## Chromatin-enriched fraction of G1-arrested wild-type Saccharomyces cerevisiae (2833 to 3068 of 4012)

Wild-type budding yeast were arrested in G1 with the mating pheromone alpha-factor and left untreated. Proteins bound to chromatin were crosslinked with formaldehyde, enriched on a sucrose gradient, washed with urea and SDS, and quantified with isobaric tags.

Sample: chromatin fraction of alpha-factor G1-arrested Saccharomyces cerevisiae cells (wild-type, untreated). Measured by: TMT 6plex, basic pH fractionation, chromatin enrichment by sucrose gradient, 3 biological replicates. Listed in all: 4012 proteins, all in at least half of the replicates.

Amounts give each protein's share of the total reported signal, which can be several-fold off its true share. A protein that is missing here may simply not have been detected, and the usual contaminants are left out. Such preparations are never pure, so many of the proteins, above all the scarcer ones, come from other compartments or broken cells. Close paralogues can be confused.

gene_name,accession,protein_name,abundance (ppm),annotated_in
RDL2,Q08742,"Thiosulfate sulfurtransferase RDL2, mitochondrial",36,mitochondrion
FCP1,Q03254,RNA polymerase II subunit A C-terminal domain phosphatase,36,nucleus
CRG1,P38892,Probable S-adenosylmethionine-dependent methyltransferase CRG1,36,cytoplasm
PEX5,P35056,Peroxisomal targeting signal receptor,36,cytoplasm and cytosol
YGR026W,P53217,Uncharacterized membrane protein YGR026W,36,cell membrane
TIF6,Q12522,Eukaryotic translation initiation factor 6,36,cytoplasm and nucleus
RIB5,P38145,Riboflavin synthase,36,
ROM2,P51862,RHO1 GDP-GTP exchange protein 2,36,
SEC9,P40357,Protein transport protein SEC9,36,
YBL086C,P38177,Uncharacterized protein YBL086C,35,
VRG4,P40107,GDP-mannose transporter 1,35,Golgi and cytoplasmic vesicle membrane
YDL183C,P48569,Uncharacterized protein YDL183C,35,
GRS2,Q06817,Glycine--tRNA ligase 2,35,cytoplasm
EMP65,P40085,Endoplasmic reticulum membrane protein 65,35,endoplasmic reticulum and mitochondrion
PRM4,Q12498,Pheromone-regulated membrane protein 4,35,membrane
MGE1,P38523,"GrpE protein homolog, mitochondrial",35,mitochondrion
RAD34,Q06665,DNA repair protein RAD34,35,nucleus
UFE1,P41834,Syntaxin UFE1,35,endoplasmic reticulum
STR2,P47164,Cystathionine gamma-synthase,35,cytoplasm and nucleus
KTR7,P40504,Probable mannosyltransferase KTR7,35,membrane
CSM3,Q04659,Chromosome segregation in meiosis protein 3,35,nucleus
PIB2,P53191,Glutamine sensor PIB2,35,vacuole
UBC6,P33296,Ubiquitin-conjugating enzyme E2 6,35,endoplasmic reticulum
GUF1,P46943,"Translation factor GUF1, mitochondrial",35,mitochondrion
SRB4,P32569,Mediator of RNA polymerase II transcription subunit 17,35,nucleus
OCT1,P35999,Mitochondrial intermediate peptidase,35,mitochondrion
MDG1,P53885,Signal transduction protein MDG1,35,cell membrane
MTG2,P38860,"GTPase MTG2, mitochondrial",35,mitochondrion
POS5,Q06892,"NADH kinase POS5, mitochondrial",35,mitochondrion
RAD17,P48581,DNA damage checkpoint control protein RAD17,35,nucleus
RPP1A,P05318,Large ribosomal subunit protein P1A,35,cytoplasm
YKL023C-A,Q2V2P3,Uncharacterized protein YKL023C-A,35,membrane
NST1,P53935,Stress response protein NST1,35,cytoplasm
UFO1,Q04511,Ubiquitin ligase complex F-box protein UFO1,35,
DCG1,P32460,Protein DCG1,35,
RCF1,Q03713,"Respiratory supercomplex factor 1, mitochondrial",35,mitochondrion
RMI1,Q02685,RecQ-mediated genome instability protein 1,35,cytoplasm and nucleus
FAP7,Q12055,Adenylate kinase isoenzyme 6 homolog FAP7,35,cytoplasm and nucleus
SAW1,P39735,Single-strand annealing weakened protein 1,35,nucleus
PSO2,P30620,DNA cross-link repair protein PSO2/SNM1,35,nucleus
SFP1,P32432,Transcription factor SFP1,35,cytoplasm and nucleus
RER1,P25560,Protein RER1,35,Golgi
OPI10,Q08202,Protein OPI10,35,cytoplasm and nucleus
YDR222W,Q04925,SVF1-like protein YDR222W,35,cytoplasm
GRR1,P24814,SCF E3 ubiquitin ligase complex F-box protein GRR1,35,membrane
AI1,P03875,Putative COX1/OXI3 intron 1 protein,35,mitochondrion
FMP52,P40008,"Protein FMP52, mitochondrial",34,mitochondrion
YMR31,P19955,"Alpha-ketoglutarate dehydrogenase subunit 4, mitochondrial",34,mitochondrion
DMA2,P53924,E3 ubiquitin-protein ligase DMA2,34,cytoplasm
SUB1,P54000,RNA polymerase II transcriptional coactivator SUB1,34,nucleus
GPN2,Q08726,GPN-loop GTPase 2,34,cytoplasm
YDR239C,Q03780,Uncharacterized protein YDR239C,34,cytoplasm
CDC7,P06243,Cell division control protein 7,34,
SWM2,P40342,Nucleolar protein SWM2,34,nucleus and nucleolus
YNL011C,P53980,Uncharacterized protein YNL011C,34,
SWD3,P38123,COMPASS component SWD3,34,nucleus and chromosome
MET22,P32179,"3'(2'),5'-bisphosphate nucleotidase",34,cytoplasm and nucleus
ECM15,P35195,UPF0045 protein ECM15,34,cytoplasm and nucleus
VMA10,P48836,V-type proton ATPase subunit G,34,vacuole
HPT1,Q04178,Hypoxanthine-guanine phosphoribosyltransferase,34,cytoplasm and nucleus
GYP6,P32806,GTPase-activating protein GYP6,34,cytoplasm
RAD1,P06777,DNA repair protein RAD1,34,nucleus
FRT1,Q99332,Protein HPH1,34,endoplasmic reticulum
YDR249C,Q03787,Uncharacterized protein YDR249C,34,
MLS1,P30952,Malate synthase 1,34,peroxisome
PAC1,P39946,Nuclear distribution protein PAC1,34,cytoplasm and cytoskeleton
DOG2,P38773,2-deoxyglucose-6-phosphate phosphatase 2,34,
NAS6,P50086,Probable 26S proteasome regulatory subunit p28,34,
SPA2,P23201,Protein SPA2,34,cell tip
VPS8,P39702,Vacuolar protein sorting-associated protein 8,34,Golgi
RIM101,P33400,pH-response transcription factor pacC/RIM101,34,cytoplasm and nucleus
DPH2,P32461,2-(3-amino-3-carboxypropyl)histidine synthase subunit 2,34,cytoplasm
ARG8,P18544,"Acetylornithine aminotransferase, mitochondrial",34,mitochondrion
TOM22,P49334,Mitochondrial import receptor subunit TOM22,34,mitochondrion
IST3,P40565,U2 snRNP component IST3,34,cytoplasm and nucleus
DML1,Q03652,Protein DML1,34,cytoplasm and mitochondrion
PUP3,P25451,Proteasome subunit beta type-3,34,cytoplasm and nucleus
PSK1,P31374,Serine/threonine-protein kinase PSK1,34,cytoplasm
MUS81,Q04149,Crossover junction endonuclease MUS81,33,nucleus
SYF2,P53277,Pre-mRNA-splicing factor SYF2,33,nucleus
YKL023W,P36103,Uncharacterized protein YKL023W,33,cytoplasm
ATF2,P53296,Alcohol O-acetyltransferase 2,33,lipid droplet and endoplasmic reticulum
MSR1,P38714,"Arginine--tRNA ligase, mitochondrial",33,mitochondrion
RSM25,P40496,Small ribosomal subunit protein mS23,33,mitochondrion
RAV1,P47104,Regulator of V-ATPase in vacuolar membrane protein 1,33,endomembrane system
CNA1,P23287,Serine/threonine-protein phosphatase 2B catalytic subunit A1,33,
COG3,P40094,Conserved oligomeric Golgi complex subunit 3,33,Golgi
SPT3,P06844,SAGA complex subunit SPT3,33,nucleus and cytoplasm
ALR1,Q08269,Magnesium transporter ALR1,33,cell membrane
HCM1,P25364,Forkhead transcription factor HCM1,33,cytoplasm and nucleus
FAR10,Q06001,Factor arrest protein 10,33,membrane
SDH3,P33421,"Succinate dehydrogenase [ubiquinone] cytochrome b subunit, mitochondrial",33,mitochondrion
CYC3,P06182,Holocytochrome-c synthase,33,mitochondrion
CLC1,P17891,Clathrin light chain,33,cytoplasmic vesicle membrane and membrane
SHQ1,P40486,Protein SHQ1,33,nucleus
DSS1,P39112,"Exoribonuclease II, mitochondrial",33,mitochondrion
RRG1,Q12167,"Required for respiratory growth protein 1, mitochondrial",33,mitochondrion
YLR177W,Q06251,Uncharacterized protein YLR177W,33,cytoplasm
RAD7,P06779,DNA repair protein RAD7,33,
HRI1,Q05905,Protein HRI1,33,cytoplasm and nucleus
GTT2,Q12390,Glutathione S-transferase 2,33,
CCP1,P00431,"Cytochrome c peroxidase, mitochondrial",33,mitochondrion
RTK1,Q12100,Probable serine/threonine-protein kinase RTK1,33,
GYP1,Q08484,GTPase-activating protein GYP1,33,Golgi
HYM1,P32464,Protein HYM1,33,
MPE1,P35728,Protein MPE1,33,nucleus
MED6,P38782,Mediator of RNA polymerase II transcription subunit 6,33,nucleus
APS3,P47064,AP-3 complex subunit sigma,33,Golgi and cytoplasmic vesicle membrane
MRPL32,P25348,Large ribosomal subunit protein bL32m,33,mitochondrion
REC107,P21651,Recombination protein 107,33,nucleus and chromosome
UGA3,P26370,Transcriptional activator protein UGA3,33,nucleus
CIT2,P08679,"Citrate synthase, peroxisomal",33,cytoplasm and peroxisome
MOB1,P40484,DBF2 kinase activator protein MOB1,32,cytoplasm and nucleus
STB4,P50104,Probable transcriptional regulatory protein STB4,32,nucleus
ISU1,Q03020,"Iron sulfur cluster assembly protein 1, mitochondrial",32,mitochondrion
KEI1,Q06346,Inositol phosphorylceramide synthase regulatory subunit KEI1,32,Golgi
OCA5,P38738,Oxidant-induced cell-cycle arrest protein 5,32,cytoplasm
MDS3,P53094,Negative regulator of sporulation MDS3,32,cytoplasm
PEX6,P33760,Peroxisomal ATPase PEX6,32,cytoplasm and cytosol
SSN3,P39073,Meiotic mRNA stability protein kinase SSN3,32,nucleus
SAP30,P38429,Transcriptional regulatory protein SAP30,32,nucleus
MFG1,Q07684,Morphogenetic regulator of filamentous growth protein 1,32,nucleus
ERV29,P53337,ER-derived vesicles protein ERV29,32,endoplasmic reticulum
BET3,P36149,Trafficking protein particle complex subunit BET3,32,Golgi and endoplasmic reticulum
GTF1,P53260,"Glutamyl-tRNA(Gln) amidotransferase subunit F, mitochondrial",32,mitochondrion
DJP1,P40564,DnaJ-like protein 1,32,cytoplasm
IBA57,P47158,"Iron-sulfur cluster assembly factor IBA57, mitochondrial",32,mitochondrion
SPC3,Q12133,Signal peptidase complex subunit 3,32,endoplasmic reticulum
PFK27,Q12471,6-phosphofructo-2-kinase 2,32,
AFT2,Q08957,Iron-regulated transcriptional activator AFT2,32,nucleus
GRX7,P38068,Monothiol glutaredoxin-7,32,
YEL1,P34225,Guanine-nucleotide exchange factor YEL1,32,cytoplasm and cell membrane
FLC3,P53121,Putative flavin carrier protein 3,32,endoplasmic reticulum
FPS1,P23900,Glycerol uptake/efflux facilitator protein,32,membrane
PCF11,P39081,Protein PCF11,32,nucleus
TRS23,Q03784,Trafficking protein particle complex subunit 23,32,Golgi and endoplasmic reticulum
HMI1,Q12039,"ATP-dependent DNA helicase HMI1, mitochondrial",32,mitochondrion
ESL1,P40456,EST/SMG-like protein 1,32,
RIB1,P38066,GTP cyclohydrolase-2,32,
PIC2,P40035,Mitochondrial phosphate carrier protein 2,31,mitochondrion
APN1,P22936,Apurinic-apyrimidinic endonuclease 1,31,nucleus
YGL039W,P53183,Putative uncharacterized oxidoreductase YGL039W,31,
MAM3,Q12296,Protein MAM3,31,vacuole
MUM2,P38236,Protein MUM2,31,cytoplasm and nucleus
YDR381C-A,Q3E6R5,Uncharacterized mitochondrial outer membrane protein YDR381C-A,31,mitochondrion
URN1,Q06525,Pre-mRNA-splicing factor URN1,31,nucleus
DPB3,P27344,DNA polymerase epsilon subunit C,31,nucleus
CDC123,Q05791,Translation initiation factor eIF2 assembly protein,31,cytoplasm
LCB3,P47013,Dihydrosphingosine 1-phosphate phosphatase LCB3,31,endoplasmic reticulum
YHR122W,P38829,MIP18 family protein YHR122W,31,
SER3,P40054,D-3-phosphoglycerate dehydrogenase 1,31,
YGR168C,P53293,Uncharacterized protein YGR168C,31,membrane
ARG2,P40360,"Amino-acid acetyltransferase, mitochondrial",31,mitochondrion
SWA2,Q06677,Auxilin-like clathrin uncoating factor SWA2,31,cytoplasm and endoplasmic reticulum
CYB5,P40312,Cytochrome b5,31,endoplasmic reticulum and microsome membrane
MSL5,Q12186,Branchpoint-bridging protein,31,nucleus
YBR197C,P38306,Uncharacterized protein YBR197C,31,
YKR078W,P36158,Uncharacterized protein YKR078W,31,
SYF1,Q04048,Pre-mRNA-splicing factor SYF1,31,nucleus
FOL3,Q12676,Dihydrofolate synthetase,31,cytoplasm
RIM11,P38615,Serine/threonine-protein kinase RIM11/MSD1,31,
SNG1,P46950,Nitrosoguanidine resistance protein SNG1,31,membrane
YBL036C,P38197,Pyridoxal phosphate homeostasis protein,31,cytoplasm and nucleus
PTI1,P39927,Protein PTI1,31,nucleus
SLM4,P38247,Protein SLM4,31,vacuole
KCS1,Q12494,Inositol hexakisphosphate kinase 1,31,cytoplasm
ACP1,P32463,"Acyl carrier protein, mitochondrial",31,mitochondrion
UGA1,P17649,4-aminobutyrate aminotransferase,31,cytoplasm
SPC97,P38863,Spindle pole body component SPC97,31,nucleus and cytoplasm
ADH2,P00331,Alcohol dehydrogenase 2,31,cytoplasm
SMM1,P53720,tRNA-dihydrouridine(20) synthase [NAD(P)+],30,cytoplasm and nucleus
YNK1,P36010,Nucleoside diphosphate kinase,30,cytoplasm and mitochondrion
ZIM17,P42844,Mitochondrial protein import protein ZIM17,30,mitochondrion
RIM20,Q12033,pH-response regulator protein palA/RIM20,30,cytoplasm and nucleus
LCD1,Q04377,DNA damage checkpoint protein LCD1,30,cytoplasm and nucleus
YJU3,P28321,Monoglyceride lipase,30,lipid droplet and cytoplasm
RTR2,Q12378,RNA polymerase II subunit B1 CTD phosphatase RTR2,30,cytoplasm and nucleus
NCA2,Q12374,Nuclear control of ATPase protein 2,30,mitochondrion
AVO2,Q04749,Target of rapamycin complex 2 subunit AVO2,30,cell membrane and vacuole
NIS1,P53939,Protein NIS1,30,bud neck and cytoplasm
RDS3,Q06835,Pre-mRNA-splicing factor RDS3,30,nucleus
AVO1,Q08236,Target of rapamycin complex 2 subunit AVO1,30,cell membrane and vacuole
YMR295C,Q03559,Uncharacterized protein YMR295C,30,
MKC7,P53379,Aspartic proteinase MKC7,30,cell membrane
SMT3,Q12306,Ubiquitin-like protein SMT3,30,
HSU1,Q12198,Homocysteine/cysteine synthase,30,cytoplasm
YAP3,P38749,AP-1-like transcription factor YAP3,30,cytoplasm and nucleus
KIP2,P28743,Kinesin-like protein KIP2,30,cytoplasm and cytoskeleton
YBR137W,P38276,UPF0303 protein YBR137W,30,cytoplasm
ENT4,Q07872,Epsin-4,30,
RDL1,Q12305,Thiosulfate:glutathione sulfurtransferase,30,mitochondrion
SCW10,Q04951,Probable family 17 glucosidase SCW10,30,secreted and cell wall
SET1,P38827,"Histone-lysine N-methyltransferase, H3 lysine-4 specific",30,nucleus and chromosome
ATP18,P81450,"ATP synthase subunit J, mitochondrial",30,mitochondrion
YPR127W,Q06494,Putative pyridoxal reductase,30,cytoplasm and nucleus
YER134C,P40081,Putative magnesium-dependent phosphatase YER134C,30,cytoplasm and nucleus
PCL6,P40038,PHO85 cyclin-6,30,cytoplasm and nucleus
EMP24,P32803,Endosomal protein P24B,30,endoplasmic reticulum and Golgi
SRB2,P34162,Mediator of RNA polymerase II transcription subunit 20,30,nucleus
OST5,Q92316,Dolichyl-diphosphooligosaccharide--protein glycosyltransferase subunit OST5,30,endoplasmic reticulum
RTR1,P40084,RNA polymerase II subunit B1 CTD phosphatase RTR1,30,cytoplasm and nucleus
ALY1,P36117,Arrestin-related trafficking adapter 6,30,cytoplasm
SHE1,P38200,Mitotic spindle-associated protein SHE1,30,cytoplasm and cytoskeleton
RAD24,P32641,Checkpoint protein RAD24,29,nucleus
SCC4,P40090,MAU2 chromatid cohesion factor homolog,29,nucleus
ECM31,P38122,3-methyl-2-oxobutanoate hydroxymethyltransferase,29,
TRR1,P29509,Thioredoxin reductase 1,29,cytoplasm and mitochondrion
IRC19,Q07843,Increased recombination centers protein 19,29,
RNH202,Q05635,Ribonuclease H2 subunit B,29,nucleus
CPR5,P35176,Peptidyl-prolyl cis-trans isomerase D,29,endoplasmic reticulum
RAD51,P25454,DNA repair protein RAD51,29,nucleus and chromosome
HIM1,Q06674,Protein HIM1,29,
MPD2,Q99316,Protein disulfide isomerase MPD2,29,endoplasmic reticulum
ACH1,P32316,Acetyl-CoA hydrolase,29,cytoplasm
SSO1,P32867,Protein SSO1,29,membrane
TPK2,P06245,cAMP-dependent protein kinase type 2,29,
FYV10,P40492,GID complex subunit 9,29,cytoplasm and nucleus
POP7,P38291,Ribonucleases P/MRP protein subunit POP7,29,nucleus
SAN1,P22470,Protein SAN1,29,
PRP6,P19735,Pre-mRNA-splicing factor 6,29,nucleus
YHI9,P38765,Uncharacterized isomerase YHI9,29,
FOX2,Q02207,Peroxisomal hydratase-dehydrogenase-epimerase,29,peroxisome
SKP2,P42843,F-box protein SKP2,29,cytoplasm
YFH7,P43591,ATP-dependent kinase YFH7,29,
THO1,P40040,Protein THO1,29,
MSM1,P22438,"Methionine--tRNA ligase, mitochondrial",29,mitochondrion
MCD1,Q12158,Sister chromatid cohesion protein 1,29,nucleus and chromosome
CBF1,P17106,Centromere-binding protein 1,29,nucleus and mitochondrion
KEX1,P09620,Pheromone-processing carboxypeptidase KEX1,29,Golgi
IRC3,Q06683,Putative ATP-dependent helicase IRC3,29,mitochondrion
CST26,P38226,2-acyl-1-lysophosphatidylinositol acyltransferase,29,lipid droplet
RPC25,P35718,DNA-directed RNA polymerase III subunit RPC8,29,nucleus
OCA4,P25366,Protein OCA4,29,
SCP1,Q08873,Transgelin,29,cytoplasm and cytoskeleton
ATF1,P40353,Alcohol O-acetyltransferase 1,29,lipid droplet and endoplasmic reticulum
RSM26,P47141,Small ribosomal subunit protein mS42,28,mitochondrion